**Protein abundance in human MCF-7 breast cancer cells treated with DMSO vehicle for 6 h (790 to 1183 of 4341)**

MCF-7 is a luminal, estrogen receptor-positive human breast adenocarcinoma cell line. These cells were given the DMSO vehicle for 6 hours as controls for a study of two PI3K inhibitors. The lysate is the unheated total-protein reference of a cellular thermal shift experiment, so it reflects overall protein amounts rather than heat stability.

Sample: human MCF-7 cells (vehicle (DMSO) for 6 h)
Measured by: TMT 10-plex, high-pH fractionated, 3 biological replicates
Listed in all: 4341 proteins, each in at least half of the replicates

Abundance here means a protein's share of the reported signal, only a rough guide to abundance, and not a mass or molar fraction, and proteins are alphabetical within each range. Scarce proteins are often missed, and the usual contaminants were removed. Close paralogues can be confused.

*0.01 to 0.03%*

| Gene name | Description |
| --- | --- |
| ABCE1 | ATP-binding cassette sub-family E member 1 |
| ACAD9 | Complex I assembly factor ACAD9, mitochondrial |
| ACAT1 | Acetyl-CoA acetyltransferase, mitochondrial |
| ACAT2 | Acetyl-CoA acetyltransferase, cytosolic |
| ACO1 | Cytoplasmic aconitate hydratase |
| ACOT7 | Cytosolic acyl coenzyme A thioester hydrolase |
| ADRM1 | Proteasomal ubiquitin receptor ADRM1 |
| ADSS2 | Adenylosuccinate synthetase isozyme 2 |
| AFG3L2 | Mitochondrial inner membrane m-AAA protease component AFG3L2 |
| AIMP2 | Aminoacyl tRNA synthase complex-interacting multifunctional protein 2 |
| AIP | AH receptor-interacting protein |
| AK3 | GTP:AMP phosphotransferase AK3, mitochondrial |
| AKAP1 | A-kinase anchor protein 1, mitochondrial |
| ALDH18A1 | Delta-1-pyrroline-5-carboxylate synthase |
| ALDH4A1 | Delta-1-pyrroline-5-carboxylate dehydrogenase, mitochondrial |
| ALDH5A1 | Succinate-semialdehyde dehydrogenase, mitochondrial |
| ALDH9A1 | 4-trimethylaminobutyraldehyde dehydrogenase |
| ALYREF | THO complex subunit 4 |
| ANKHD1 | Ankyrin repeat and KH domain-containing protein 1 |
| AP1G1 | AP-1 complex subunit gamma-1 |
| AP2A1 | AP-2 complex subunit alpha-1 |
| API5 | Apoptosis inhibitor 5 |
| APRT | Adenine phosphoribosyltransferase |
| ARFGAP2 | ADP-ribosylation factor GTPase-activating protein 2 |
| ARL3 | ADP-ribosylation factor-like protein 3 |
| ARPC1B | Actin-related protein 2/3 complex subunit 1B |
| ARPC4 | Actin-related protein 2/3 complex subunit 4 |
| ARPC5L | Actin-related protein 2/3 complex subunit 5-like protein |
| ASNS | Asparagine synthetase [glutamine-hydrolyzing] |
| ATAD3A | ATPase family AAA domain-containing protein 3A |
| ATP2A2 | Sarcoplasmic/endoplasmic reticulum calcium ATPase 2 |
| ATP5F1C | ATP synthase F(1) complex subunit gamma, mitochondrial |
| ATP5PB | ATP synthase peripheral stalk subunit b, mitochondrial |
| ATP6V0D1 | V-type proton ATPase subunit d 1 |
| ATP6V1C1 | V-type proton ATPase subunit C 1 |
| BANF1 | Barrier-to-autointegration factor |
| BCAS1 | Breast carcinoma-amplified sequence 1 |
| BLVRA | Biliverdin reductase A |
| BLVRB | Flavin reductase (NADPH) |
| BTF3 | Transcription factor BTF3 |
| BUB3 | Mitotic checkpoint protein BUB3 |
| CA2 | Carbonic anhydrase 2 |
| CAPG | Macrophage-capping protein |
| CAPNS1 | Calpain small subunit 1 |
| CAPZA1 | F-actin-capping protein subunit alpha-1 |
| CAPZA2 | F-actin-capping protein subunit alpha-2 |
| CARM1 | Histone-arginine methyltransferase CARM1 |
| CBX1 | Chromobox protein homolog 1 |
| CC2D1A | Coiled-coil and C2 domain-containing protein 1A |
| CCAR1 | Cell division cycle and apoptosis regulator protein 1 |
| CCDC124 | Coiled-coil domain-containing protein 124 |
| CD2AP | CD2-associated protein |
| CD63 | CD63 antigen |
| CDC42 | Cell division control protein 42 homolog |
| CDC42BPB | Serine/threonine-protein kinase MRCK beta |
| CDH1 | Cadherin-1 |
| CDK1 | Cyclin-dependent kinase 1 |
| CHD4 | Chromodomain-helicase-DNA-binding protein 4 |
| CIRBP | Cold-inducible RNA-binding protein |
| CKAP4 | Cytoskeleton-associated protein 4 |
| CLIC4 | Chloride intracellular channel protein 4 |
| CLIP1 | CAP-Gly domain-containing linker protein 1 |
| CLPX | ATP-dependent clpX-like chaperone, mitochondrial |
| CLUH | Clustered mitochondria protein homolog |
| CMBL | Carboxymethylenebutenolidase homolog |
| CNOT1 | CCR4-NOT transcription complex subunit 1 |
| CNPY2 | Protein canopy homolog 2 |
| COMT | Catechol O-methyltransferase |
| COPS2 | COP9 signalosome complex subunit 2 |
| CORO1C | Coronin-1C |
| CORO7 | Coronin-7 |
| COTL1 | Coactosin-like protein |
| COX5A | Cytochrome c oxidase subunit 5A, mitochondrial |
| COX5B | Cytochrome c oxidase subunit 5B, mitochondrial |
| CPSF7 | Cleavage and polyadenylation specificity factor subunit 7 |
| CSNK2A1 | Casein kinase II subunit alpha |
| CSTF1 | Cleavage stimulation factor subunit 1 |
| CTBP2 | C-terminal-binding protein 2 |
| CTNNB1 | Catenin beta-1 |
| CTNND1 | Catenin delta-1 |
| CTPS1 | CTP synthase 1 |
| CUL3 | Cullin-3 |
| CUX1 | Homeobox protein cut-like 1 |
| CYFIP1 | Cytoplasmic FMR1-interacting protein 1 |
| DBN1 | Drebrin |
| DDX6 | Probable ATP-dependent RNA helicase DDX6 |
| DHX15 | ATP-dependent RNA helicase DHX15 |
| DIABLO | Diablo IAP-binding mitochondrial protein |
| DIP2B | Disco-interacting protein 2 homolog B |
| DLAT | Dihydrolipoyllysine-residue acetyltransferase component of pyruvate dehydrogenase complex, mitochondrial |
| DNAJA2 | DnaJ homolog subfamily A member 2 |
| DNAJC3 | DnaJ homolog subfamily C member 3 |
| DNAJC7 | DnaJ homolog subfamily C member 7 |
| DNAJC9 | DnaJ homolog subfamily C member 9 |
| DNM1L | Dynamin-1-like protein |
| DNPEP | Aspartyl aminopeptidase |
| DPYSL2 | Dihydropyrimidinase-related protein 2 |
| DTYMK | Thymidylate kinase |
| DYNC1I2 | Cytoplasmic dynein 1 intermediate chain 2 |
| DYNC1LI2 | Cytoplasmic dynein 1 light intermediate chain 2 |
| EBNA1BP2 | Probable rRNA-processing protein EBP2 |
| ECI1 | Enoyl-CoA delta isomerase 1, mitochondrial |
| ECPAS | Proteasome adapter and scaffold protein ECM29 |
| EDF1 | Endothelial differentiation-related factor 1 |
| EEF1E1 | Eukaryotic translation elongation factor 1 epsilon-1 |
| EFHD2 | EF-hand domain-containing protein D2 |
| EHD1 | EH domain-containing protein 1 |
| EIF2A | Eukaryotic translation initiation factor 2A |
| EIF3F | Eukaryotic translation initiation factor 3 subunit F |
| EIF3H | Eukaryotic translation initiation factor 3 subunit H |
| EIF3M | Eukaryotic translation initiation factor 3 subunit M |
| EIF4E | Eukaryotic translation initiation factor 4E |
| EIF4H | Eukaryotic translation initiation factor 4H |
| ELOC | Elongin-C |
| ENOPH1 | Enolase-phosphatase E1 |
| EPB41L2 | Band 4.1-like protein 2 |
| EPCAM | Epithelial cell adhesion molecule |
| EPS15 | Epidermal growth factor receptor substrate 15 |
| ERLIN2 | Erlin-2 |
| ERO1A | ERO1-like protein alpha |
| ESRP1 | Epithelial splicing regulatory protein 1 |
| FAM136A | Protein FAM136A |
| FAM83B | Protein FAM83B |
| FANCI | Fanconi anemia group I protein |
| FKBP5 | Peptidyl-prolyl cis-trans isomerase FKBP5 |
| FKBP9 | Peptidyl-prolyl cis-trans isomerase FKBP9 |
| FLII | Protein flightless-1 homolog |
| FLOT2 | Flotillin-2 |
| FXR1 | RNA-binding protein FXR1 |
| FYCO1 | FYVE and coiled-coil domain-containing protein 1 |
| G3BP1 | Ras GTPase-activating protein-binding protein 1 |
| GALK1 | Galactokinase |
| GAN | Gigaxonin |
| GAPVD1 | GTPase-activating protein and VPS9 domain-containing protein 1 |
| GAR1 | H/ACA ribonucleoprotein complex subunit 1 |
| GET3 | ATPase GET3 |
| GFRA1 | GDNF family receptor alpha-1 |
| GIGYF2 | GRB10-interacting GYF protein 2 |
| GLA | Alpha-galactosidase A |
| GNA13 | Guanine nucleotide-binding protein subunit alpha-13 |
| GNL3 | Guanine nucleotide-binding protein-like 3 |
| GNS | N-acetylglucosamine-6-sulfatase |
| GOLGA2 | Golgin subfamily A member 2 |
| GOT1 | Aspartate aminotransferase, cytoplasmic |
| GTPBP4 | GTP-binding protein 4 |
| HADH | Hydroxyacyl-coenzyme A dehydrogenase, mitochondrial |
| HEATR6 | HEAT repeat-containing protein 6 |
| HEBP2 | Heme-binding protein 2 |
| HELZ2 | 3'-5' exoribonuclease HELZ2 |
| HIP1R | Huntingtin-interacting protein 1-related protein |
| HMGA1 | High mobility group protein HMG-I/HMG-Y |
| HMGB2 | High mobility group protein B2 |
| HMGB3 | High mobility group protein B3 |
| HNRNPH2 | Heterogeneous nuclear ribonucleoprotein H2 |
| HSPA4L | Heat shock 70 kDa protein 4L |
| IDI1 | Isopentenyl-diphosphate Delta-isomerase 1 |
| IGF2R | Cation-independent mannose-6-phosphate receptor |
| INPP4B | Inositol polyphosphate 4-phosphatase type II |
| ISG15 | Ubiquitin-like protein ISG15 |
| ITGAV | Integrin alpha-V |
| JPT1 | Jupiter microtubule associated homolog 1 |
| KDM1A | Lysine-specific histone demethylase 1A |
| KIF11 | Kinesin-like protein KIF11 |
| KPNA3 | Importin subunit alpha-4 |
| KPNA6 | Importin subunit alpha-7 |
| LARP4 | La-related protein 4 |
| LARS1 | Leucine--tRNA ligase, cytoplasmic |
| LGALS3BP | Galectin-3-binding protein |
| LIG1 | DNA ligase 1 |
| LIMA1 | LIM domain and actin-binding protein 1 |
| LLGL2 | LLGL scribble cell polarity complex component 2 |
| LONP1 | Lon protease homolog, mitochondrial |
| LRPAP1 | Alpha-2-macroglobulin receptor-associated protein |
| LSM14B | Protein LSM14 homolog B |
| LSS | Lanosterol synthase |
| LUC7L3 | Luc7-like protein 3 |
| LXN | Latexin |
| MAP2K2 | Dual specificity mitogen-activated protein kinase kinase 2 |
| MAP7 | Ensconsin |
| ME1 | NADP-dependent malic enzyme |
| MOV10 | Helicase MOV-10 |
| MRPS22 | Small ribosomal subunit protein mS22 |
| MRPS27 | Small ribosomal subunit protein mS27 |
| MRTO4 | mRNA turnover protein 4 homolog |
| MSH6 | DNA mismatch repair protein Msh6 |
| MSI2 | RNA-binding protein Musashi homolog 2 |
| MTA2 | Metastasis-associated protein MTA2 |
| MTDH | Protein LYRIC |
| MTHFD1L | Monofunctional C1-tetrahydrofolate synthase, mitochondrial |
| MTREX | Exosome RNA helicase MTR4 |
| MYBBP1A | Myb-binding protein 1A |
| MYDGF | Myeloid-derived growth factor |
| MYO5A | Unconventional myosin-Va |
| NARS1 | Asparagine--tRNA ligase, cytoplasmic |
| NAT10 | RNA cytidine acetyltransferase |
| NCAPH | Condensin complex subunit 2 |
| NCKAP1 | Nck-associated protein 1 |
| NCOA3 | Nuclear receptor coactivator 3 |
| NDUFAB1 | Acyl carrier protein, mitochondrial |
| NDUFV1 | NADH dehydrogenase [ubiquinone] flavoprotein 1, mitochondrial |
| NLN | Neurolysin, mitochondrial |
| NMD3 | 60S ribosomal export protein NMD3 |
| NOMO2 | BOS complex subunit NOMO2 |
| NOP56 | Nucleolar protein 56 |
| NPEPL1 | Probable aminopeptidase NPEPL1 |
| NRAS | GTPase NRas |
| NRDC | Nardilysin |
| NUCB1 | Nucleobindin-1 |
| NUCKS1 | Nuclear ubiquitous casein and cyclin-dependent kinase substrate 1 |
| NUDCD1 | NudC domain-containing protein 1 |
| NUDT21 | Cleavage and polyadenylation specificity factor subunit 5 |
| NUDT5 | ADP-sugar pyrophosphatase |
| NUP160 | Nuclear pore complex protein Nup160 |
| NUP214 | Nuclear pore complex protein Nup214 |
| OAT | Ornithine aminotransferase, mitochondrial |
| OGT | UDP-N-acetylglucosamine--peptide N-acetylglucosaminyltransferase 110 kDa subunit |
| OPA1 | Dynamin-like GTPase OPA1, mitochondrial |
| P4HA1 | Prolyl 4-hydroxylase subunit alpha-1 |
| PABPC4 | Polyadenylate-binding protein 4 |
| PACSIN2 | Protein kinase C and casein kinase substrate in neurons protein 2 |
| PAFAH1B1 | Platelet-activating factor acetylhydrolase IB subunit beta |
| PAPSS2 | Bifunctional 3'-phosphoadenosine 5'-phosphosulfate synthase 2 |
| PBDC1 | Protein PBDC1 |
| PBK | Lymphokine-activated killer T-cell-originated protein kinase |
| PCYT1A | Choline-phosphate cytidylyltransferase A |
| PDCD11 | Protein RRP5 homolog |
| PDCD6 | Programmed cell death protein 6 |
| PDHA1 | Pyruvate dehydrogenase E1 component subunit alpha, somatic form, mitochondrial |
| PDHB | Pyruvate dehydrogenase E1 component subunit beta, mitochondrial |
| PDLIM1 | PDZ and LIM domain protein 1 |
| PDXK | Pyridoxal kinase |
| PFAS | Phosphoribosylformylglycinamidine synthase |
| PFDN2 | Prefoldin subunit 2 |
| PFN2 | Profilin-2 |
| PGLS | 6-phosphogluconolactonase |
| PGM3 | Phosphoacetylglucosamine mutase |
| PHGDH | D-3-phosphoglycerate dehydrogenase |
| PIP4K2C | Phosphatidylinositol 5-phosphate 4-kinase type-2 gamma |
| PITPNB | Phosphatidylinositol transfer protein beta isoform |
| PLAA | Phospholipase A-2-activating protein |
| PMPCB | Mitochondrial-processing peptidase subunit beta |
| POLR2A | DNA-directed RNA polymerase II subunit RPB1 |
| POR | NADPH--cytochrome P450 reductase |
| PPME1 | Protein phosphatase methylesterase 1 |
| PPP2CB | Serine/threonine-protein phosphatase 2A catalytic subunit beta isoform |
| PPP4R3A | Serine/threonine-protein phosphatase 4 regulatory subunit 3A |
| PPP6R3 | Serine/threonine-protein phosphatase 6 regulatory subunit 3 |
| PRDX4 | Peroxiredoxin-4 |
| PRKACA | cAMP-dependent protein kinase catalytic subunit alpha |
| PRKAR1A | cAMP-dependent protein kinase type I-alpha regulatory subunit |
| PRKAR2A | cAMP-dependent protein kinase type II-alpha regulatory subunit |
| PRP4K | Serine/threonine-protein kinase PRP4 homolog |
| PRPF4 | U4/U6 small nuclear ribonucleoprotein Prp4 |
| PRRC1 | Protein PRRC1 |
| PRRC2C | Protein PRRC2C |
| PSIP1 | PC4 and SFRS1-interacting protein |
| PSMA2 | Proteasome subunit alpha type-2 |
| PSMB1 | Proteasome subunit beta type-1 |
| PSMB2 | Proteasome subunit beta type-2 |
| PSMB4 | Proteasome subunit beta type-4 |
| PSMB6 | Proteasome subunit beta type-6 |
| PSMD10 | 26S proteasome non-ATPase regulatory subunit 10 |
| PSMD5 | 26S proteasome non-ATPase regulatory subunit 5 |
| PSMD9 | 26S proteasome non-ATPase regulatory subunit 9 |
| PSME3 | Proteasome activator complex subunit 3 |
| PSPC1 | Paraspeckle component 1 |
| PTGES2 | Prostaglandin E synthase 2 |
| PTPN23 | Tyrosine-protein phosphatase non-receptor type 23 |
| RAB10 | Ras-related protein Rab-10 |
| RAB3GAP2 | Rab3 GTPase-activating protein non-catalytic subunit |
| RAB5C | Ras-related protein Rab-5C |
| RAB8A | Ras-related protein Rab-8A |
| RABGAP1 | Rab GTPase-activating protein 1 |
| RABL6 | Rab-like protein 6 |
| RAC1 | Ras-related C3 botulinum toxin substrate 1 |
| RAE1 | mRNA export factor RAE1 |
| RBBP4 | Histone-binding protein RBBP4 |
| RBM10 | RNA-binding protein 10 |
| RBM17 | Splicing factor 45 |
| RBM8A | RNA-binding protein 8A |
| RCC1 | Regulator of chromosome condensation |
| RECQL | ATP-dependent DNA helicase Q1 |
| RHOA | Transforming protein RhoA |
| RMDN1 | Regulator of microtubule dynamics protein 1 |
| RMDN3 | Regulator of microtubule dynamics protein 3 |
| RNF20 | E3 ubiquitin-protein ligase BRE1A |
| RNF40 | E3 ubiquitin-protein ligase BRE1B |
| RO60 | RNA-binding protein RO60 |
| RPAP3 | RNA polymerase II-associated protein 3 |
| RPL14 | Large ribosomal subunit protein eL14 |
| RPL29 | Large ribosomal subunit protein eL29 |
| RPL31 | Large ribosomal subunit protein eL31 |
| RPL36A | Large ribosomal subunit protein eL42 |
| RPS14 | Small ribosomal subunit protein uS11 |
| RPS15 | Small ribosomal subunit protein uS19 |
| RPS20 | Small ribosomal subunit protein uS10 |
| RPS23 | Small ribosomal subunit protein uS12 |
| RPS28 | Small ribosomal subunit protein eS28 |
| RRM2 | Ribonucleoside-diphosphate reductase subunit M2 |
| RRP12 | RRP12-like protein |
| RSF1 | Remodeling and spacing factor 1 |
| RUFY1 | RUN and FYVE domain-containing protein 1 |
| SAR1A | Small COPII coat GTPase SAR1A |
| SARNP | SAP domain-containing ribonucleoprotein |
| SBDS | Ribosome maturation protein SBDS |
| SCARB2 | Lysosome membrane protein 2 |
| SCP2 | Sterol carrier protein 2 |
| SCRN1 | Secernin-1 |
| SEC13 | Protein SEC13 homolog |
| SEC16A | Protein transport protein Sec16A |
| SEC22B | Vesicle-trafficking protein SEC22b |
| SELENBP1 | Methanethiol oxidase |
| SERPINB1 | Leukocyte elastase inhibitor |
| SERPINB6 | Serpin B6 |
| SF1 | Splicing factor 1 |
| SF3A3 | Splicing factor 3A subunit 3 |
| SFXN1 | Sideroflexin-1 |
| SH3GL1 | Endophilin-A2 |
| SKIC8 | Superkiller complex protein 8 |
| SLC1A5 | Neutral amino acid transporter B(0) |
| SLC25A1 | Tricarboxylate transport protein, mitochondrial |
| SMC4 | Structural maintenance of chromosomes protein 4 |
| SNRPA1 | U2 small nuclear ribonucleoprotein A' |
| SNU13 | NHP2-like protein 1 |
| SNW1 | SNW domain-containing protein 1 |
| SNX1 | Sorting nexin-1 |
| SNX3 | Sorting nexin-3 |
| SNX5 | Sorting nexin-5 |
| SON | Protein SON |
| SORD | Sorbitol dehydrogenase |
| SPR | Sepiapterin reductase |
| SQSTM1 | Sequestosome-1 |
| SRM | Spermidine synthase |
| SRP14 | Signal recognition particle 14 kDa protein |
| SRP54 | Signal recognition particle subunit SRP54 |
| SRP68 | Signal recognition particle subunit SRP68 |
| STARD10 | START domain-containing protein 10 |
| STK26 | Serine/threonine-protein kinase 26 |
| STOML2 | Stomatin-like protein 2, mitochondrial |
| SUCLA2 | Succinate--CoA ligase [ADP-forming] subunit beta, mitochondrial |
| SUCLG1 | Succinate--CoA ligase [ADP/GDP-forming] subunit alpha, mitochondrial |
| SUMO3 | Small ubiquitin-related modifier 3 |
| SUPT5H | Transcription elongation factor SPT5 |
| SUPT6H | Transcription elongation factor SPT6 |
| SURF6 | Surfeit locus protein 6 |
| SYNE2 | Nesprin-2 |
| SYTL2 | Synaptotagmin-like protein 2 |
| TACO1 | Translational activator of cytochrome c oxidase 1 |
| TARDBP | TAR DNA-binding protein 43 |
| TATDN1 | Deoxyribonuclease TATDN1 |
| TBRG4 | FAST kinase domain-containing protein 4 |
| TCEA1 | Transcription elongation factor A protein 1 |
| TCERG1 | Transcription elongation regulator 1 |
| TFAM | Transcription factor A, mitochondrial |
| TFG | Protein TFG |
| THOC3 | THO complex subunit 3 |
| THOP1 | Thimet oligopeptidase |
| THUMPD1 | THUMP domain-containing protein 1 |
| TKFC | Triokinase/FMN cyclase |
| TMED10 | Transmembrane emp24 domain-containing protein 10 |
| TNKS1BP1 | 182 kDa tankyrase-1-binding protein |
| TOMM40 | Mitochondrial import receptor subunit TOM40 homolog |
| TP53BP1 | TP53-binding protein 1 |
| TPD52 | Tumor protein D52 |
| TPD52L1 | Tumor protein D53 |
| TPP2 | Tripeptidyl-peptidase 2 |
| TRIM16 | Tripartite motif-containing protein 16 |
| TRMT10C | tRNA methyltransferase 10 homolog C |
| TSN | Translin |
| TTC1 | Tetratricopeptide repeat protein 1 |
| TWF1 | Twinfilin-1 |
| UACA | Uveal autoantigen with coiled-coil domains and ankyrin repeats |
| UBA6 | Ubiquitin-like modifier-activating enzyme 6 |
| UBE2L3 | Ubiquitin-conjugating enzyme E2 L3 |
| UBE2O | (E3-independent) E2 ubiquitin-conjugating enzyme |
| UBE2V1 | Ubiquitin-conjugating enzyme E2 variant 1 |
| UBE4A | Ubiquitin conjugation factor E4 A |
| UBQLN1 | Ubiquilin-1 |
| UQCRB | Cytochrome b-c1 complex subunit 7 |
| USP15 | Ubiquitin carboxyl-terminal hydrolase 15 |
| USP32 | Ubiquitin carboxyl-terminal hydrolase 32 |
| VAPB | Vesicle-associated membrane protein-associated protein B/C |
| VPS29 | Vacuolar protein sorting-associated protein 29 |
| WBP11 | WW domain-binding protein 11 |
| WDHD1 | WD repeat and HMG-box DNA-binding protein 1 |
| XPNPEP1 | Xaa-Pro aminopeptidase 1 |
| XPO5 | Exportin-5 |
| XPOT | Exportin-T |
| YBX1 | Y-box-binding protein 1 |
| YKT6 | Synaptobrevin homolog YKT6 |
| YLPM1 | YLP motif-containing protein 1 |
| ZC3H18 | Zinc finger CCCH domain-containing protein 18 |
| ZC3HAV1 | Zinc finger CCCH-type antiviral protein 1 |
| ZYX | Zyxin |